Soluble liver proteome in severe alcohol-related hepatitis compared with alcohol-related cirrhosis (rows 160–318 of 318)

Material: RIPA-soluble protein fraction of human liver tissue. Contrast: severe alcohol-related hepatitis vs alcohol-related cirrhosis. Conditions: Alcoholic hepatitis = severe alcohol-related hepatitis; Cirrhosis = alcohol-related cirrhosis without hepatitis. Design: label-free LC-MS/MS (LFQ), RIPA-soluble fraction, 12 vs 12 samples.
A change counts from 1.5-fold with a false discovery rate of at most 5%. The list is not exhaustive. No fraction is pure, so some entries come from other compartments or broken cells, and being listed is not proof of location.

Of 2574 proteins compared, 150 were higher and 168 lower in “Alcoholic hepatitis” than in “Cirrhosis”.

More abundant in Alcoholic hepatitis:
  GAA [P10253] [2.1-fold, 11/12 agree, q=0.003]
  FCGR2B/FCGR2C [P31994] [2.1-fold, 11/12 agree, q=0.05]
  HEXA [P06865] [2.1-fold, 9/11 agree, q=0.04]
  EMILIN1 [Q9Y6C2] [2.1-fold, 11/12 agree, q=0.007]
  CD44 [P16070] [2.1-fold, 12/12 agree, q=0.03]
  S100A4 [P26447] [2.1-fold, 10/11 agree, q=0.04]
  SIAE [Q9HAT2] [2.1-fold, 11/12 agree, q=0.02]
  IGF2R [P11717] [2-fold, 12/12 agree, q=0.003]
  LTBP4 [Q8N2S1] [2-fold, 12/12 agree, q=0.05]
  CPVL [Q9H3G5] [2-fold, 10/10 agree, q=0.008]
  GOLGA3 [Q08378] [2-fold, 8/8 agree, q=0.03]
  ICAM1 [P05362] [2-fold, 11/12 agree, q=0.01]
  GPD2 [P43304] [2-fold, 11/12 agree, q=0.01]
  BLVRA [P53004] [2-fold, 9/11 agree, q=0.05]
  FUCA1 [P04066] [2-fold, 10/12 agree, q=0.05]
  CORO1A [P31146] [2-fold, 12/12 agree, q=0.01]
  ME2 [P23368] [1.9-fold, 11/12 agree, q=0.006]
  HLA-DPB1 [P04440] [1.9-fold, 11/12 agree, q=0.02]
  DLAT [P10515] [1.9-fold, 12/12 agree, q=0.001]
  CTSB [P07858] [1.9-fold, 11/12 agree, q=0.02]
  MYH9 [P35579] [1.9-fold, 11/12 agree, q=0.03]
  PPP2CA [P67775] [1.9-fold, 12/12 agree, q=0.002]
  LAMA4 [Q16363] [1.9-fold, 11/12 agree, q=0.04]
  FLII [Q13045] [1.9-fold, 12/12 agree, q=0.02]
  DPP4 [P27487] [1.9-fold, 11/12 agree, q=0.02]
  PPP2CB [P62714] [1.9-fold, 12/12 agree, q=0.002]
  MVP [Q14764] [1.8-fold, 11/12 agree, q=0.02]
  LAMC1 [P11047] [1.8-fold, 11/12 agree, q=0.03]
  CORO1C [Q9ULV4] [1.8-fold, 12/12 agree, q=0.003]
  SCARB2 [Q14108] [1.8-fold, 11/12 agree, q=0.008]
  NAGA [P17050] [1.8-fold, 11/12 agree, q=0.02]
  GBP2 [P32456] [1.7-fold, 12/12 agree, q=0.05]
  NID1 [P14543] [1.7-fold, 12/12 agree, q=0.02]
  PLSCR1 [O15162] [1.7-fold, 9/12 agree, q=0.05]
  MRC1 [P22897] [1.7-fold, 11/12 agree, q=0.02]
  PDLIM3 [Q53GG5] [1.7-fold, 10/11 agree, q=0.03]
  FOLR2 [P14207] [1.7-fold, 12/12 agree, q=0.04]
  ATP6V1B2 [P21281] [1.7-fold, 12/12 agree, q=0.003]
  VIM [P08670] [1.7-fold, 12/12 agree, q=0.02]
  TXNRD1 [Q16881] [1.7-fold, 10/12 agree, q=0.04]
  TYMP [P19971] [1.7-fold, 11/12 agree, q=0.02]
  EMILIN2 [Q9BXX0] [1.7-fold, 12/12 agree, q=0.03]
  CASK [O14936] [1.7-fold, 9/9 agree, q=0.05]
  GSN [P06396] [1.6-fold, 12/12 agree, q=0.02]
  PKM [P14618] [1.6-fold, 11/12 agree, q=0.04]
  LCP1 [P13796] [1.6-fold, 11/12 agree, q=0.03]
  KRT8 [P05787] [1.6-fold, 11/12 agree, q=0.03]
  SUB1 [P53999] [1.6-fold, 11/12 agree, q=0.03]
  GNPDA1 [P46926] [1.6-fold, 12/12 agree, q=0.05]
  RAB8B [Q92930] [1.6-fold, 12/12 agree, q=0.05]
  MACROH2A2 [Q9P0M6] [1.6-fold, 11/11 agree, q=0.04]
  IST1 [P53990] [1.6-fold, 12/12 agree, q=0.03]
  LGMN [Q99538] [1.6-fold, 10/12 agree, q=0.02]
  KRT18 [P05783] [1.6-fold, 11/12 agree, q=0.03]
  PLAA [Q9Y263] [1.6-fold, 12/12 agree, q=0.05]
  RUVBL1 [Q9Y265] [1.6-fold, 12/12 agree, q=0.02]
  GLRX [P35754] [1.6-fold, 11/12 agree, q=0.04]
  VAT1 [Q99536] [1.6-fold, 12/12 agree, q=0.04]
  HLA-C [P10321] [1.6-fold, 12/12 agree, q=0.04]
  PLEC [Q15149] [1.6-fold, 12/12 agree, q=0.02]
  C1QBP [Q07021] [1.6-fold, 10/12 agree, q=0.04]
  TSPAN6 [O43657] [1.6-fold, 12/12 agree, q=0.03]
  CLTA [P09496] [1.6-fold, 12/12 agree, q=0.05]
  GRB2 [P62993] [1.5-fold, 11/12 agree, q=0.04]
  UBA52/UBB/UBC [P62987] [1.5-fold, 12/12 agree, q=0.03]
  MACROH2A1 [O75367] [1.5-fold, 11/12 agree, q=0.02]
  CD14 [P08571] [1.5-fold, 12/12 agree, q=0.01]
  ANXA5 [P08758] [1.5-fold, 11/12 agree, q=0.05]
  ATP6V1A [P38606] [1.5-fold, 11/12 agree, q=0.03]
  TM9SF3 [Q9HD45] [1.5-fold, 11/12 agree, q=0.02]

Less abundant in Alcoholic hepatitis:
  APCS [P02743] [2.2-fold, 11/12 agree, q=0.009]
  CYP4F3 [Q08477] [2.2-fold, 12/12 agree, q=0.009]
  CYP27A1 [Q02318] [2.2-fold, 11/12 agree, q=0.004]
  CYB5A [P00167] [2.2-fold, 11/12 agree, q=0.008]
  CYP4F2 [P78329] [2.2-fold, 11/12 agree, q=0.01]
  PLPBP [O94903] [2.2-fold, 12/12 agree, q=0.001]
  GALE [Q14376] [2.2-fold, 12/12 agree, q=0.01]
  DMGDH [Q9UI17] [2.2-fold, 12/12 agree, q=0.05]
  GCDH [Q92947] [2.2-fold, 11/12 agree, q=0.04]
  EPHX1 [P07099] [2.1-fold, 12/12 agree, q=0.04]
  AGL [P35573] [2-fold, 12/12 agree, q=0.009]
  NDRG2 [Q9UN36] [2-fold, 11/12 agree, q=0.03]
  DHCR7 [Q9UBM7] [2-fold, 10/12 agree, q=0.05]
  TMPO [P42167] [2-fold, 10/12 agree, q=0.04]
  PRDX5 [P30044] [2-fold, 12/12 agree, q=0.006]
  GALT [P07902] [2-fold, 11/12 agree, q=0.02]
  AMDHD1 [Q96NU7] [2-fold, 12/12 agree, q=0.03]
  UAP1 [Q16222] [2-fold, 11/12 agree, q=0.04]
  UGT2B4 [P06133] [2-fold, 12/12 agree, q=0.02]
  PSME2 [Q9UL46] [2-fold, 12/12 agree, q=0.005]
  UGP2 [Q16851] [2-fold, 11/12 agree, q=0.02]
  EPHX2 [P34913] [2-fold, 11/12 agree, q=0.04]
  SCP2 [P22307] [1.9-fold, 10/12 agree, q=0.04]
  PGM1 [P36871] [1.9-fold, 12/12 agree, q=0.004]
  ALDOB [P05062] [1.9-fold, 11/12 agree, q=0.009]
  ABHD14B [Q96IU4] [1.9-fold, 12/12 agree, q=0.004]
  LONP1 [P36776] [1.9-fold, 11/12 agree, q=0.02]
  MAT1A [Q00266] [1.9-fold, 12/12 agree, q=0.02]
  DAO [P14920] [1.9-fold, 10/12 agree, q=0.04]
  PYGL [P06737] [1.9-fold, 11/12 agree, q=0.04]
  NCLN [Q969V3] [1.9-fold, 8/9 agree, q=0.01]
  SEC14L2 [O76054] [1.8-fold, 10/12 agree, q=0.05]
  MMUT [P22033] [1.8-fold, 12/12 agree, q=0.01]
  CA2 [P00918] [1.8-fold, 11/12 agree, q=0.003]
  AKR7A3 [O95154] [1.8-fold, 11/12 agree, q=0.02]
  ALDH7A1 [P49419] [1.8-fold, 12/12 agree, q=0.01]
  HSD17B2 [P37059] [1.8-fold, 10/12 agree, q=0.01]
  GRHPR [Q9UBQ7] [1.8-fold, 12/12 agree, q=0.04]
  PXMP2 [Q9NR77] [1.8-fold, 6/6 agree, q=0.03]
  PCBP1 [Q15365] [1.8-fold, 12/12 agree, q=0.007]
  HIBCH [Q6NVY1] [1.8-fold, 12/12 agree, q=0.05]
  BCKDHB [P21953] [1.8-fold, 11/12 agree, q=0.02]
  DHRS4/DHRS4L2 [Q9BTZ2] [1.8-fold, 11/12 agree, q=0.04]
  QDPR [P09417] [1.8-fold, 12/12 agree, q=0.006]
  ECI2 [O75521] [1.8-fold, 11/12 agree, q=0.02]
  CMPK1 [P30085] [1.8-fold, 10/12 agree, q=0.02]
  CBS [P35520] [1.7-fold, 12/12 agree, q=0.03]
  ECHDC2 [Q86YB7] [1.7-fold, 12/12 agree, q=0.03]
  RIDA [P52758] [1.7-fold, 12/12 agree, q=0.006]
  FAH [P16930] [1.7-fold, 12/12 agree, q=0.04]
  CAT [P04040] [1.7-fold, 11/12 agree, q=0.009]
  AADAC [P22760] [1.7-fold, 12/12 agree, q=0.02]
  BPHL [Q86WA6] [1.7-fold, 11/12 agree, q=0.03]
  FGGY [Q96C11] [1.7-fold, 10/10 agree, q=0.03]
  HINT2 [Q9BX68] [1.7-fold, 11/12 agree, q=0.04]
  ALAD [P13716] [1.7-fold, 11/12 agree, q=0.02]
  SPRYD4 [Q8WW59] [1.7-fold, 11/12 agree, q=0.04]
  ALDH2 [P05091] [1.7-fold, 11/12 agree, q=0.04]
  PEBP1 [P30086] [1.7-fold, 11/12 agree, q=0.02]
  HSD17B10 [Q99714] [1.7-fold, 10/12 agree, q=0.03]
  CTH [P32929] [1.7-fold, 11/12 agree, q=0.01]
  BLVRB [P30043] [1.7-fold, 11/12 agree, q=0.02]
  PGRMC1 [O00264] [1.7-fold, 12/12 agree, q=0.006]
  AKR1C3 [P42330] [1.7-fold, 11/12 agree, q=0.02]
  SELENBP1 [Q13228] [1.7-fold, 11/12 agree, q=0.03]
  FBP1 [P09467] [1.7-fold, 11/12 agree, q=0.02]
  PCBP2/PCBP3 [Q15366] [1.7-fold, 11/12 agree, q=0.009]
  PSMC6 [P62333] [1.6-fold, 10/12 agree, q=0.03]
  MIF [P14174] [1.6-fold, 10/12 agree, q=0.04]
  MTDH [Q86UE4] [1.6-fold, 10/10 agree, q=0.01]
  ARG1 [P05089] [1.6-fold, 11/12 agree, q=0.01]
  SERPINC1 [P01008] [1.6-fold, 11/12 agree, q=0.04]
  IVD [P26440] [1.6-fold, 11/12 agree, q=0.03]
  BDH2 [Q9BUT1] [1.6-fold, 12/12 agree, q=0.006]
  GSTK1 [Q9Y2Q3] [1.6-fold, 11/12 agree, q=0.03]
  KMO [O15229] [1.6-fold, 10/12 agree, q=0.02]
  HDHD3 [Q9BSH5] [1.6-fold, 11/12 agree, q=0.007]
  ACOT13 [Q9NPJ3] [1.6-fold, 12/12 agree, q=0.04]
  GPHN [Q9NQX3] [1.6-fold, 9/10 agree, q=0.03]
  ABCB11 [O95342] [1.6-fold, 9/10 agree, q=0.009]
  RALY [Q9UKM9] [1.5-fold, 9/9 agree, q=0.04]
  SOD1 [P00441] [1.5-fold, 11/12 agree, q=0.02]
  CBR1 [P16152] [1.5-fold, 11/12 agree, q=0.04]
  GALM [Q96C23] [1.5-fold, 12/12 agree, q=0.03]
  NADK2 [Q4G0N4] [1.5-fold, 11/12 agree, q=0.03]
  ALDH5A1 [P51649] [1.5-fold, 12/12 agree, q=0.05]
  MPST [P25325] [1.5-fold, 12/12 agree, q=0.02]
  PTGR1 [Q14914] [1.5-fold, 12/12 agree, q=0.01]
  A1CF [Q9NQ94] [1.5-fold, 11/12 agree, q=0.04]